Title: PE O-16:1_14:0

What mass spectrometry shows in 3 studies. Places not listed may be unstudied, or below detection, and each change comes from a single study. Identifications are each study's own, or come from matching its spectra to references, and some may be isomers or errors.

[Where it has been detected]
- stool (Homo sapiens); 1 study
- MIA PaCa-2 cells (Homo sapiens); 1 study

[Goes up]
- human HCT 116 colon carcinoma cells | outer layer of 3D spheroid vs 2D monolayer | 3.3x (n=4)